## USH1C, Harmonin in Homo sapiens

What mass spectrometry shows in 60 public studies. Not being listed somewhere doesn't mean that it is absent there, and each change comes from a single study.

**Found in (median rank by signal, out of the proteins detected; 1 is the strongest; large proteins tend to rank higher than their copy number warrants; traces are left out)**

  pancreatic stroma  #400 of 5300 (1 study)
  kidney tubulointerstitium  #1200 of 6800 (1 study)
  3D intestinal model  #500 of 1100 (1 study)
  colon goblet cells  #1300 of 6800 (1 study)
  jejunal enterocytes  #1300 of 6200 (1 study)
  LS1034 cells  #1600 of 7900 (1 study)
  colorectal cancer organoids  #1200 of 4600 (2 studies, 1000 to 1400)
  AsPC-1 cells  #1400 of 5300 (2 studies, 1200 to 1600)
  esophagus  #1100 of 3400 (1 study)
  ileum  #1200 of 3500 (1 study)
  3D intestinal model (Homo sapiens with Entamoeba histolytica)  #690 of 1200 (1 study)
  colon organoids  #1700 of 7500 (1 study)
  intestinal organoid monolayers (Homo sapiens with microbial community)  #1600 of 6300 (1 study)
  SW1463 cells  #1900 of 8600 (1 study)
  A549-ACE2 cells  #1700 of 6300 (1 study)
  Caco-2 cells  #1400 of 3900 (2 studies, 1200 to 1500)
  jejunal mucosa  #1800 of 6400 (1 study)
  kidney  #1600 of 4500 (3 studies, 1300 to 2400)
  A549-ACE2 cells (Homo sapiens with Severe acute respiratory syndrome coronavirus 2)  #1900 of 6300 (1 study)
  transplanted colon organoids  #1600 of 4700 (1 study)
  kidney tubules  #1800 of 5000 (1 study)
  exocrine pancreas parenchyma  #2100 of 5900 (1 study)
  colorectal tumor  #2600 of 8000 (2 studies, 1900 to 3200)
  kidney cortex  #2100 of 4600 (2 studies, 2000 to 2200)
  colon mucosa  #2200 of 3700 (4 studies, 1800 to 2300)
  colon  #2500 of 4600 (4 studies, 1800 to 2900)
  intestinal epithelial cell monolayers  #2900 of 5500 (1 study)
  colorectal adenoma  #2800 of 5200 (2 studies, 2000 to 3600)
  LS180 cells  #4200 of 11000 (1 study)
  Caco-2 cells (Homo sapiens with Severe acute respiratory syndrome coronavirus 2)  #3000 of 4900 (3 studies, 790 to 3100)
  pancreas  #3600 of 6300 (2 studies, 2800 to 4400)
  enteroids  #3800 of 6300 (1 study)
  choroid plexus organoids  #4100 of 6300 (1 study)
  GP2d cells  #4100 of 6200 (1 study)
  pancreatic neuroendocrine neoplasm  #4300 of 7000 (1 study)
  A549-hACE2 cells  #4200 of 6700 (1 study)
  HT-29 cells  #5200 of 9400 (2 studies)
  A549-hACE2 cells (Homo sapiens with Severe acute respiratory syndrome coronavirus 2)  #4500 of 6700 (1 study)
  patient-derived tumoroids  #4500 of 6600 (1 study)
  liver metastasis  #4700 of 7000 (1 study)
  gastric cancer cell lines  #4900 of 7500 (1 study)
  Huh7 cells  #5900 of 8900 (2 studies, 4500 to 7200)
  HCT116 cells  #7100 of 11000 (1 study)

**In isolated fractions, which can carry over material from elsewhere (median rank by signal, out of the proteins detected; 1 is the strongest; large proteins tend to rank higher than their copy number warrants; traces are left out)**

  amniotic fluid, extracellular vesicles  #520 of 3400 (3 studies, 200 to 850)
  LS1034 cells, culture medium  #1000 of 5700 (1 study)

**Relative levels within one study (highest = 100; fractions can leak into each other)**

  large intestine cancer cell lines 100, pleura cancer cell lines 14, autonomic ganglia cancer cell lines 13
  AsPC-1 cells 100

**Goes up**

  differentiated epithelial cells of human colon organoids grown in vitro vs stem cells of human colon organoids grown in vitro | differentiated cells vs stem cells | 1.6x (n=3)
  human jejunal enteroids derived from adult stem cells | basal-out suspension culture vs Matrigel culture, both in differentiation medium for 6 days | 16x (n=4)
  human jejunal enteroids derived from adult stem cells | apical-out suspension culture vs Matrigel culture, both in differentiation medium for 6 days | 26x (n=4)

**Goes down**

  human A549 lung carcinoma cells | cisplatin vs dimethylformamide vehicle | 2.9x (n=5)
  human A549 lung epithelial cells carrying an ISG15-promoter Renilla reporter (AIR cells) | IFN-beta deltaS13 10x vs mock | 1.7x (n=3)
  human Calu-3 lung adenocarcinoma cells | alpha variant SARS-CoV-2 (3 days) vs not infected | 1.4x (n=3)
  human Calu-3 lung adenocarcinoma cells | ancestral SARS-CoV-2 (7 days) vs UV-inactivated ancestral virus | 1.3x (n=3)
  human Calu-3 lung adenocarcinoma cells | ancestral SARS-CoV-2 (7 days) vs not infected | 1.4x (n=3)
  human Calu-3 lung adenocarcinoma cells | alpha variant SARS-CoV-2 (7 days) vs not infected | 1.7x (n=3)
  colorectal adenocarcinoma tissue of colorectal cancer patients vs colonic mucosa of colorectal cancer patients | colorectal adenocarcinoma vs matched benign colonic mucosa | 1.5x (n=15)
  human Huh7 hepatoma cells | MERS-CoV infection (24 h) vs mock | 1.6x (n=3)
  human NCI-H1944 lung adenocarcinoma cells | IFN-γ (48 h) vs no IFN-γ, both with negative control siRNA | 1.5x (n=3)
  human NCI-H1944 lung adenocarcinoma cells | IFN-γ (48 h) vs no IFN-γ, both with PTP4A1 siRNA | 1.4x (n=3)

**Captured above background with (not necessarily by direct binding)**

  GFP-Trap pull-downs from human HEK293 cells overexpressing EGFP-tagged constructs | EGFP-MAST1 truncation mast116 pull-down vs EGFP alone | quantified only in MAST1 trunc 116 (n=3)
  GFP-Trap pull-downs from human HEK293 cells overexpressing EGFP-tagged constructs | EGFP-MAST1 truncation mast168 pull-down vs EGFP alone | quantified only in MAST1 trunc 168 (n=3)